# Extracellular matrix-enriched fraction of normal mouse pancreas [1-302 of 1210]

Pancreata from healthy C57BL/6 mice were pooled and homogenised. Soluble cytosolic, nuclear, membrane and cytoskeletal proteins were extracted stepwise with a commercial compartmental kit, leaving an insoluble residue enriched for extracellular matrix (the matrisome). This residue was deglycosylated, digested and measured by label-free mass spectrometry. The pooled normal tissue serves as a reference for matrix from pancreatic tumours and precancerous lesions.

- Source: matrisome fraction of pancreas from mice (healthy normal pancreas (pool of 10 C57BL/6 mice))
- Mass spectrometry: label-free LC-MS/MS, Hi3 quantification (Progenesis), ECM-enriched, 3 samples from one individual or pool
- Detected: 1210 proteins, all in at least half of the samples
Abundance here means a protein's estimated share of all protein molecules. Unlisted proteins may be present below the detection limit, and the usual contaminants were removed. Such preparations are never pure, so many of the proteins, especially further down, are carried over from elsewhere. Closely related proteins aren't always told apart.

1. Col1a1, Collagen alpha-1(I) chain [P11087]: 9.6%
2. Actb, Actin, cytoplasmic 1 [P60710]: 6.7%
3. Col1a2, Collagen alpha-2(I) chain [Q01149]: 4.5%
4. H4c1, Histone H4 [P62806]: 3.6%
5. H2bc3/H2bc1/H2bc21, Histone H2B type 1-B [Q64475]: 2.5%
6. Fgg, Fibrinogen gamma chain [Q8VCM7]: 1.5%
7. Fbn1, Fibrillin-1 [Q61554]: 1.5%
8. Gapdh/Gapdhs, Glyceraldehyde-3-phosphate dehydrogenase [P16858]: 1.4%
9. Fgb/Abcb9, Fibrinogen beta chain [Q8K0E8]: 1.4%
10. Eef1a1/Eef1a2, Elongation factor 1-alpha 1 [P10126]: 1.3%
11. Col6a1, Collagen alpha-1(VI) chain [Q04857]: 1.3%
12. Col6a2, Collagen alpha-2(VI) chain [Q02788]: 1.1%
13. Rps27a, Ubiquitin-ribosomal protein eS31 fusion protein [P62983]: 1.1%
14. Fga, Fibrinogen alpha chain [E9PV24]: 1%
15. Krt8/Krt84/Krt72, Keratin, type II cytoskeletal 8 [P11679]: 1%
16. Vim/Prph, Vimentin [P20152]: 1%
17. Lamc1, Laminin subunit gamma-1 [P02468]: 0.9%
18. Col4a2, Collagen alpha-2(IV) chain [P08122]: 0.76%
19. Fn1, Fibronectin [P11276]: 0.75%
20. Postn, Periostin [Q62009]: 0.73%
21. Eno1/Eno3/Eno2, Alpha-enolase [P17182]: 0.72%
22. Hist1h2af/H2ax/H2ac21, Histone H2A type 1-F [Q8CGP5]: 0.68%
23. Zg16, Zymogen granule membrane protein 16 [Q8K0C5]: 0.66%
24. Pfn1, Profilin-1 [P62962]: 0.66%
25. Nes, Nestin [Q6P5H2]: 0.45%
26. Hspa9, Stress-70 protein, mitochondrial [GRP75_MOUSE]: 0.45%
27. Tgm2/Tgm5, Protein-glutamine gamma-glutamyltransferase 2 [P21981]: 0.45%
28. Krt18, Keratin, type I cytoskeletal 18 [P05784]: 0.44%
29. Rps8, Small ribosomal subunit protein eS8 [P62242]: 0.44%
30. H1-0, Histone H1.0 [P10922]: 0.44%
31. Tubb5, Tubulin beta-5 chain [P99024]: 0.44%
32. Rpl4, Large ribosomal subunit protein uL4 [Q9D8E6]: 0.42%
33. Slc25a5, ADP/ATP translocase 2 [P51881]: 0.4%
34. Hbb-b1/Hbb-y, Hemoglobin subunit beta-1 [P02088]: 0.4%
35. Tgfbi, Transforming growth factor-beta-induced protein ig-h3 [P82198]: 0.39%
36. Rps3, Small ribosomal subunit protein uS3 [P62908]: 0.39%
37. Eln, Elastin [P54320]: 0.39%
38. Ppia, Peptidyl-prolyl cis-trans isomerase A [P17742]: 0.37%
39. Hspg2, Basement membrane-specific heparan sulfate proteoglycan core protein [Q05793]: 0.37%
40. Tubb4b/Tubb4a, Tubulin beta-4B chain [P68372]: 0.36%
41. Col3a1, Collagen alpha-1(III) chain [P08121]: 0.36%
42. Rpl7a, Large ribosomal subunit protein eL8 [P12970]: 0.35%
43. Anxa2, Annexin A2 [P07356]: 0.35%
44. Emilin1, EMILIN-1 [Q99K41]: 0.34%
45. H1-2/H1-6, Histone H1.2 [P15864]: 0.34%
46. Clu, Clusterin [Q06890]: 0.34%
47. Pkm/Pklr, Pyruvate kinase PKM [P52480]: 0.33%
48. Rpl18, Large ribosomal subunit protein eL18 [P35980]: 0.33%
49. Flna, Filamin-A [Q8BTM8]: 0.31%
50. Col12a1, Collagen alpha-1(XII) chain [Q60847]: 0.31%
51. Dpt, Dermatopontin [Q9QZZ6]: 0.3%
52. Ddx17, Probable ATP-dependent RNA helicase DDX17 [Q501J6]: 0.3%
53. Acta2/Acta1, Actin, aortic smooth muscle [P62737]: 0.3%, detected in 2 of 3
54. Sqrdl, Sulfide:quinone oxidoreductase, mitochondrial [SQRD_MOUSE]: 0.3%
55. Hspa8/Hspa2, Heat shock cognate 71 kDa protein [P63017]: 0.29%
56. Rpl7, Large ribosomal subunit protein uL30 [P14148]: 0.29%
57. H1-4, Histone H1.4 [P43274]: 0.29%
58. Hnrnpc, Heterogeneous nuclear ribonucleoproteins C1/C2 [Q9Z204]: 0.28%
59. Myh9/Myh1, Myosin-9 [Q8VDD5]: 0.28%
60. Rpl14, Large ribosomal subunit protein eL14 [Q9CR57]: 0.28%
61. Lama5, Laminin subunit alpha-5 [Q61001]: 0.27%
62. Cela2a, Chymotrypsin-like elastase family member 2A [P05208]: 0.27%
63. Tnc, Tenascin [Q80YX1]: 0.26%
64. Rpl27a, Large ribosomal subunit protein uL15 [P14115]: 0.26%
65. S100a9, Protein S100-A9 [P31725]: 0.26%
66. Rps16, Small ribosomal subunit protein uS9 [P14131]: 0.25%
67. Hsp90ab1, Heat shock protein HSP 90-beta [P11499]: 0.25%
68. H3-5, Histone H3.3C [P02301]: 0.25%
69. Atp5f1a, ATP synthase F(1) complex subunit alpha, mitochondrial [Q03265]: 0.24%
70. Rpl11, Large ribosomal subunit protein uL5 [Q9CXW4]: 0.24%
71. Eif4a1, Eukaryotic initiation factor 4A-I [P60843]: 0.24%
72. Rps9, Small ribosomal subunit protein uS4 [Q6ZWN5]: 0.23%
73. Rpl6, Large ribosomal subunit protein eL6 [P47911]: 0.23%
74. Rpl24, Large ribosomal subunit protein eL24 [Q8BP67]: 0.22%
75. Rpl27, Large ribosomal subunit protein eL27 [P61358]: 0.22%
76. Plec, Plectin [Q9QXS1]: 0.21%
77. Ywhaz, 14-3-3 protein zeta/delta [P63101]: 0.21%
78. Lta4h, Leukotriene A-4 hydrolase [P24527]: 0.21%
79. Rpl15, Large ribosomal subunit protein eL15 [Q9CZM2]: 0.21%
80. Krt7, Keratin, type II cytoskeletal 7 [Q9DCV7]: 0.21%
81. Fscn1, Fascin [Q61553]: 0.21%
82. Nid1, Nidogen-1 [P10493]: 0.2%
83. Ddost, Dolichyl-diphosphooligosaccharide--protein glycosyltransferase 48 kDa subunit [O54734]: 0.2%
84. Rpl18a, Large ribosomal subunit protein eL20 [P62717]: 0.2%
85. Col5a2, Collagen alpha-2(V) chain [Q3U962]: 0.2%
86. Pcbp2/Pcbp3, Poly(rC)-binding protein 2 [Q61990]: 0.2%
87. Rpl13, Large ribosomal subunit protein eL13 [P47963]: 0.19%
88. Hspd1, 60 kDa heat shock protein, mitochondrial [P63038]: 0.19%
89. Rpl19, Large ribosomal subunit protein eL19 [P84099]: 0.19%
90. Actn1/Actn2/Actn3, Alpha-actinin-1 [Q7TPR4]: 0.19%
91. Lamb1, Laminin subunit beta-1 [P02469]: 0.18%
92. Rpl23, Large ribosomal subunit protein uL14 [P62830]: 0.18%
93. Rps6, Small ribosomal subunit protein eS6 [P62754]: 0.18%
94. Myh11, Myosin-11 [O08638]: 0.18%
95. Hnrnpa2b1, Heterogeneous nuclear ribonucleoproteins A2/B1 [O88569]: 0.18%
96. Eef2, Elongation factor 2 [P58252]: 0.17%
97. Fbln5, Fibulin-5 [Q9WVH9]: 0.17%
98. Prg2, Bone marrow proteoglycan [Q61878]: 0.17%
99. Rps4x, Small ribosomal subunit protein eS4 [P62702]: 0.17%
100. Alb, Albumin [P07724]: 0.17%
101. Lamb2, Laminin subunit beta-2 [Q61292]: 0.17%
102. Hnrnpk, Heterogeneous nuclear ribonucleoprotein K [P61979]: 0.17%
103. Flnb, Filamin-B [Q80X90]: 0.16%
104. Col5a1, Collagen alpha-1(V) chain [O88207]: 0.16%
105. Tpi1, Triosephosphate isomerase [P17751]: 0.16%
106. Ppib, Peptidyl-prolyl cis-trans isomerase B [P24369]: 0.16%
107. Rpl22, Large ribosomal subunit protein eL22 [P67984]: 0.16%
108. Rack1, Small ribosomal subunit protein RACK1 [P68040]: 0.16%
109. Vdac2, Non-selective voltage-gated ion channel VDAC2 [Q60930]: 0.16%
110. Myo1d, Unconventional myosin-Id [Q5SYD0]: 0.16%
111. Snd1, Staphylococcal nuclease domain-containing protein 1 [Q78PY7]: 0.16%
112. Hspa5, 78 kDa glucose-regulated protein [GRP78_MOUSE]: 0.16%
113. Aldh2/Aldh1a2/Aldh1a1, Aldehyde dehydrogenase, mitochondrial [P47738]: 0.16%
114. Pcbp1, Poly(rC)-binding protein 1 [P60335]: 0.15%
115. Cltc, Clathrin heavy chain 1 [Q68FD5]: 0.15%
116. Uba1/Uba1y, Ubiquitin-like modifier-activating enzyme 1 [Q02053]: 0.15%
117. Rps25, Small ribosomal subunit protein eS25 [P62852]: 0.15%
118. Slc25a4/Slc25a31, ADP/ATP translocase 1 [P48962]: 0.14%
119. Hnrnpu, Heterogeneous nuclear ribonucleoprotein U [Q8VEK3]: 0.14%
120. Rpl34, Large ribosomal subunit protein eL34 [Q9D1R9]: 0.14%
121. Fkbp11, Peptidyl-prolyl cis-trans isomerase FKBP11 [Q9D1M7]: 0.14%
122. Vdac3, Non-selective voltage-gated ion channel VDAC3 [Q60931]: 0.14%
123. Ywhae, 14-3-3 protein epsilon [P62259]: 0.14%
124. Lmna, Prelamin-A/C [P48678]: 0.14%
125. Rpl13a, Large ribosomal subunit protein uL13 [P19253]: 0.14%
126. Pnlip, Pancreatic triacylglycerol lipase [Q6P8U6]: 0.14%
127. Arpc3, Actin-related protein 2/3 complex subunit 3 [Q9JM76]: 0.14%
128. Anxa1, Annexin A1 [P10107]: 0.14%
129. Col6a5, Collagen alpha-5(VI) chain [A6H584]: 0.14%
130. Hspa4l, Heat shock 70 kDa protein 4L [P48722]: 0.13%
131. Rpl23a, Large ribosomal subunit protein uL23 [P62751]: 0.13%
132. Hk2, Hexokinase-2 [O08528]: 0.13%
133. Rps2, Small ribosomal subunit protein uS5 [P25444]: 0.13%
134. Dsp, Desmoplakin [E9Q557]: 0.13%
135. Copa, Coatomer subunit alpha [Q8CIE6]: 0.13%
136. Rps28, Small ribosomal subunit protein eS28 [P62858]: 0.13%
137. Hsd17b13, 17-beta-hydroxysteroid dehydrogenase 13 [Q8VCR2]: 0.13%
138. Serpinh1, Serpin H1 [P19324]: 0.13%
139. Krt19/Krt32/Krt222, Keratin, type I cytoskeletal 19 [P19001]: 0.12%
140. Rps24, Small ribosomal subunit protein eS24 [P62849]: 0.12%
141. Rpsa, Small ribosomal subunit protein uS2 [P14206]: 0.12%
142. Rpl3, Large ribosomal subunit protein uL3 [P27659]: 0.12%
143. Lum, Lumican [P51885]: 0.12%
144. Atp5f1b, ATP synthase F(1) complex catalytic subunit beta, mitochondrial [P56480]: 0.12%
145. Dad1, Dolichyl-diphosphooligosaccharide--protein glycosyltransferase subunit DAD1 [P61804]: 0.12%
146. Chil4, Chitinase-like protein 4 [Q91Z98]: 0.12%
147. Myof/Dysf, Myoferlin [Q69ZN7]: 0.12%
148. Rpl10/Rpl10l, Large ribosomal subunit protein uL16 [Q6ZWV3]: 0.11%
149. Rpn1, Dolichyl-diphosphooligosaccharide--protein glycosyltransferase subunit 1 [Q91YQ5]: 0.11%
150. Hsp90aa1, Heat shock protein HSP 90-alpha [P07901]: 0.11%
151. Cfl1/Cfl2, Cofilin-1 [P18760]: 0.11%
152. Des, Desmin [P31001]: 0.11%
153. Rps15a, Small ribosomal subunit protein uS8 [P62245]: 0.11%
154. Epx, Eosinophil peroxidase [P49290]: 0.11%
155. Dhx9, ATP-dependent RNA helicase A [O70133]: 0.11%
156. Ssr4, Translocon-associated protein subunit delta [Q62186]: 0.11%
157. Rplp0, Large ribosomal subunit protein uL10 [P14869]: 0.11%
158. H2az2, Histone H2A.V [Q3THW5]: 0.1%, detected in 2 of 3
159. Hnrnpm, Heterogeneous nuclear ribonucleoprotein M [Q9D0E1]: 0.1%
160. Bgn, Biglycan [P28653]: 0.1%
161. Colgalt1, Procollagen galactosyltransferase 1 [Q8K297]: 0.1%
162. Prdx1/Prdx4, Peroxiredoxin-1 [P35700]: 0.1%
163. Phb2, Prohibitin-2 [O35129]: 0.099%
164. Rps13, Small ribosomal subunit protein uS15 [P62301]: 0.099%
165. Rpl12, Large ribosomal subunit protein uL11 [P35979]: 0.098%
166. Hsp90b1, Endoplasmin [P08113]: 0.097%
167. Rpl26, Large ribosomal subunit protein uL24 [P61255]: 0.096%
168. Rps12, Small ribosomal subunit protein eS12 [P63323]: 0.096%
169. Hdlbp, Vigilin [Q8VDJ3]: 0.095%
170. Ltbp1, Latent-transforming growth factor beta-binding protein 1 [Q8CG19]: 0.095%
171. Npm1, Nucleophosmin [Q61937]: 0.095%
172. Cherp, Calcium homeostasis endoplasmic reticulum protein [Q8CGZ0]: 0.093%
173. Rab2a/Rab2b, Ras-related protein Rab-2A [P53994]: 0.093%
174. Ctrb1, Chymotrypsinogen B [Q9CR35]: 0.093%
175. Rpl8, Large ribosomal subunit protein uL2 [P62918]: 0.092%
176. Clic1, Chloride intracellular channel protein 1 [Q9Z1Q5]: 0.092%
177. Tardbp, TAR DNA-binding protein 43 [Q921F2]: 0.092%
178. H1-5, Histone H1.5 [P43276]: 0.091%
179. Atp1a1/Atp1a2/Atp1a3/…, Sodium/potassium-transporting ATPase subunit alpha-1 [Q8VDN2]: 0.09%
180. Rps19, Small ribosomal subunit protein eS19 [Q9CZX8]: 0.09%
181. Pgk1/Pgk2, Phosphoglycerate kinase 1 [P09411]: 0.09%
182. Tln1/Tln2, Talin-1 [P26039]: 0.089%
183. Atp2a2, Sarcoplasmic/endoplasmic reticulum calcium ATPase 2 [O55143]: 0.089%
184. Nop56, Nucleolar protein 56 [Q9D6Z1]: 0.089%
185. Mtco2, Cytochrome c oxidase subunit 2 [P00405]: 0.088%
186. Cyb5r3, NADH-cytochrome b5 reductase 3 [Q9DCN2]: 0.087%
187. Pdia6, Protein disulfide-isomerase A6 [Q922R8]: 0.086%
188. Rpl9, Large ribosomal subunit protein uL6 [P51410]: 0.086%
189. Dmbt1, Scavenger receptor cysteine-rich domain-containing protein DMBT1 [Q60997]: 0.086%
190. Rpl31, Large ribosomal subunit protein eL31 [P62900]: 0.085%
191. Sec61a1/Sec61a2, Protein transport protein Sec61 subunit alpha isoform 1 [P61620]: 0.085%
192. Rpl30, Large ribosomal subunit protein eL30 [P62889]: 0.085%
193. Thy1, Thy-1 membrane glycoprotein [P01831]: 0.085%
194. Dcn, Decorin [P28654]: 0.085%
195. Tubb6, Tubulin beta-6 chain [Q922F4]: 0.085%
196. Msn/Rdx, Moesin [P26041]: 0.084%
197. Mdh2, Malate dehydrogenase, mitochondrial [P08249]: 0.083%
198. Pfkl/Pfkm, ATP-dependent 6-phosphofructokinase, liver type [P12382]: 0.083%
199. C3, Complement C3 [P01027]: 0.082%
200. Tkt, Transketolase [P40142]: 0.082%
201. Emilin2, EMILIN-2 [Q8K482]: 0.082%
202. Tuba4a, Tubulin alpha-4A chain [P68368]: 0.081%
203. Rps3a, Small ribosomal subunit protein eS1 [P97351]: 0.081%
204. Rps23, Small ribosomal subunit protein uS12 [P62267]: 0.081%
205. Eif5a/Eif5a2, Eukaryotic translation initiation factor 5A-1 [P63242]: 0.08%
206. Jup, Junction plakoglobin [Q02257]: 0.079%
207. Tpm3, Tropomyosin alpha-3 chain [P21107]: 0.078%
208. Vtn, Vitronectin [P29788]: 0.078%
209. Iqgap1, Ras GTPase-activating-like protein IQGAP1 [Q9JKF1]: 0.076%
210. Aco2, Aconitate hydratase, mitochondrial [Q99KI0]: 0.076%
211. Atp5f1c, ATP synthase F(1) complex subunit gamma, mitochondrial [Q91VR2]: 0.075%
212. Vdac1, Non-selective voltage-gated ion channel VDAC1 [Q60932]: 0.074%
213. Rpl10a, Large ribosomal subunit protein uL1 [P53026]: 0.073%
214. Copb1, Coatomer subunit beta [Q9JIF7]: 0.073%
215. Ddx3x/D1Pas1/Ddx3y/…, ATP-dependent RNA helicase DDX3X [Q62167]: 0.073%
216. Ddx39b/Ddx39a, Spliceosome RNA helicase Ddx39b [Q9Z1N5]: 0.073%
217. Arpc4, Actin-related protein 2/3 complex subunit 4 [P59999]: 0.071%
218. Ecm1, Extracellular matrix protein 1 [Q61508]: 0.071%
219. Dstn, Destrin [Q9R0P5]: 0.071%
220. Col6a6, Collagen alpha-6(VI) chain [Q8C6K9]: 0.07%
221. Rps18, Small ribosomal subunit protein uS13 [P62270]: 0.07%
222. Kif5b/Kif5a, Kinesin-1 heavy chain [Q61768]: 0.07%
223. Cdc42, Cell division control protein 42 homolog [P60766]: 0.07%
224. Rab7a, Ras-related protein Rab-7a [P51150]: 0.069%
225. Dync1h1, Cytoplasmic dynein 1 heavy chain 1 [Q9JHU4]: 0.069%
226. Ddx5, Probable ATP-dependent RNA helicase DDX5 [Q61656]: 0.069%
227. Mpo/L3hypdh, Myeloperoxidase [P11247]: 0.069%
228. P4hb, Protein disulfide-isomerase [P09103]: 0.069%
229. Rab14, Ras-related protein Rab-14 [Q91V41]: 0.068%
230. Immt, MICOS complex subunit Mic60 [Q8CAQ8]: 0.068%
231. Col7a1, Collagen alpha-1(VII) chain [Q63870]: 0.068%
232. Tagln2, Transgelin-2 [Q9WVA4]: 0.068%
233. Hsd17b10, 3-hydroxyacyl-CoA dehydrogenase type-2 [O08756]: 0.068%
234. Rpn2, Dolichyl-diphosphooligosaccharide--protein glycosyltransferase subunit 2 [Q9DBG6]: 0.067%
235. Vps35, Vacuolar protein sorting-associated protein 35 [Q9EQH3]: 0.067%
236. Lgals1, Galectin-1 [P16045]: 0.067%
237. Lama3, Laminin subunit alpha-3 [Q61789]: 0.067%
238. Cand1, Cullin-associated NEDD8-dissociated protein 1 [Q6ZQ38]: 0.066%
239. Dnm2/Dnm1/Dnm3, Dynamin-2 [P39054]: 0.066%
240. Col14a1, Collagen alpha-1(XIV) chain [Q80X19]: 0.066%
241. Prpf19, Pre-mRNA-processing factor 19 [Q99KP6]: 0.066%
242. Myh10, Myosin-10 [Q61879]: 0.065%
243. Slc2a1, Solute carrier family 2, facilitated glucose transporter member 1 [P17809]: 0.065%
244. Arf1, ADP-ribosylation factor 1 [P84078]: 0.065%
245. Hba, Hemoglobin subunit alpha [P01942]: 0.065%
246. Col4a1, Collagen alpha-1(IV) chain [P02463]: 0.064%
247. Atp5mf, ATP synthase F(0) complex subunit f, mitochondrial [P56135]: 0.063%, detected in 2 of 3
248. Cd44, CD44 antigen [P15379]: 0.063%
249. Actr3, Actin-related protein 3 [Q99JY9]: 0.063%
250. Gpd2, Glycerol-3-phosphate dehydrogenase, mitochondrial [Q64521]: 0.063%
251. Lrrc59, Leucine-rich repeat-containing protein 59 [Q922Q8]: 0.063%
252. Ckap4, Cytoskeleton-associated protein 4 [Q8BMK4]: 0.062%
253. Rrbp1, Ribosome-binding protein 1 [Q99PL5]: 0.062%
254. Flii, Protein flightless-1 homolog [Q9JJ28]: 0.062%
255. Rpl32, Large ribosomal subunit protein eL32 [P62911]: 0.062%
256. Rps10, Small ribosomal subunit protein eS10 [P63325]: 0.061%
257. Atp5po, ATP synthase peripheral stalk subunit OSCP, mitochondrial [Q9DB20]: 0.061%
258. Trap1, Heat shock protein 75 kDa, mitochondrial [Q9CQN1]: 0.061%
259. Glud1, Glutamate dehydrogenase 1, mitochondrial [P26443]: 0.061%
260. Snrpd3, Small nuclear ribonucleoprotein Sm D3 [P62320]: 0.06%
261. Rab1a/Rab1b/Rab15, Ras-related protein Rab-1A [P62821]: 0.06%
262. Hnrnph1/Hnrnph2, Heterogeneous nuclear ribonucleoprotein H [O35737]: 0.059%
263. Kras/Hras, GTPase KRas [P32883]: 0.058%
264. Rps14, Small ribosomal subunit protein uS11 [P62264]: 0.058%
265. Lcp1, Plastin-2 [Q61233]: 0.058%
266. Rpl17, Large ribosomal subunit protein uL22 [Q9CPR4]: 0.058%
267. Sptan1, Spectrin alpha chain, non-erythrocytic 1 [P16546]: 0.057%
268. Ncl, Nucleolin [P09405]: 0.057%
269. Krt20, Keratin, type I cytoskeletal 20 [Q9D312]: 0.057%
270. Ywhaq, 14-3-3 protein theta [P68254]: 0.056%
271. Hspa1a, Heat shock 70 kDa protein 1A [Q61696]: 0.056%
272. Snrnp200, U5 small nuclear ribonucleoprotein 200 kDa helicase [Q6P4T2]: 0.055%
273. Rps17, Small ribosomal subunit protein eS17 [P63276]: 0.055%
274. Fbn2, Fibrillin-2 [Q61555]: 0.055%
275. Capzb, F-actin-capping protein subunit beta [P47757]: 0.055%
276. Vcp, Transitional endoplasmic reticulum ATPase [Q01853]: 0.054%
277. Itih2, Inter-alpha-trypsin inhibitor heavy chain H2 [Q61703]: 0.054%
278. Rps27l/Rps27, Small ribosomal subunit protein eS27-like [Q6ZWY3]: 0.054%
279. Anxa5, Annexin A5 [P48036]: 0.054%
280. Tpm4, Tropomyosin alpha-4 chain [Q6IRU2]: 0.053%
281. Acadl, Long-chain specific acyl-CoA dehydrogenase, mitochondrial [P51174]: 0.053%
282. Rps20, Small ribosomal subunit protein uS10 [P60867]: 0.053%
283. Rhoa, Transforming protein RhoA [Q9QUI0]: 0.052%
284. Rpl38, Large ribosomal subunit protein eL38 [Q9JJI8]: 0.052%
285. Thbs1, Thrombospondin-1 [P35441]: 0.052%
286. Cbr1, Carbonyl reductase [NADPH] 1 [P48758]: 0.052%
287. Tinagl1, Tubulointerstitial nephritis antigen-like [Q99JR5]: 0.052%
288. Lamb3, Laminin subunit beta-3 [Q61087]: 0.051%
289. Actn4, Alpha-actinin-4 [P57780]: 0.051%
290. Rps11, Small ribosomal subunit protein uS17 [P62281]: 0.051%
291. Rpl35a, Large ribosomal subunit protein eL33 [O55142]: 0.051%
292. Itih3, Inter-alpha-trypsin inhibitor heavy chain H3 [Q61704]: 0.051%
293. Myo1b/Myo1a/Myo3b, Unconventional myosin-Ib [P46735]: 0.051%
294. Sec31a, Protein transport protein Sec31A [Q3UPL0]: 0.051%
295. Sec23a, Protein transport protein Sec23A [Q01405]: 0.051%
296. Phgdh, D-3-phosphoglycerate dehydrogenase [Q61753]: 0.051%
297. Syncrip, Heterogeneous nuclear ribonucleoprotein Q [Q7TMK9]: 0.05%
298. Mthfd1, C-1-tetrahydrofolate synthase, cytoplasmic [Q922D8]: 0.05%
299. Atic, Bifunctional purine biosynthesis protein ATIC [Q9CWJ9]: 0.05%
300. Rnh1, Ribonuclease inhibitor [Q91VI7]: 0.05%
301. Tnpo1/Tnpo2, Transportin-1 [Q8BFY9]: 0.05%
302. Hnrnpa3, Heterogeneous nuclear ribonucleoprotein A3 [Q8BG05]: 0.05%

Fibrillar collagen I chains lead the list, alongside collagen VI, fibrillin-1, elastin, periostin and basement-membrane components such as collagen IV, laminin gamma-1 and perlecan. The fraction is not pure matrix: histones, actin, keratins 8 and 18, ribosomal and glycolytic proteins remain in the insoluble residue. Fibrinogen chains and haemoglobin show that blood trapped in the tissue contributes to the fraction. Values are each protein's share of the total measured protein, not absolute amounts. The replicates are repeated enrichments of one pooled homogenate, not separate animals.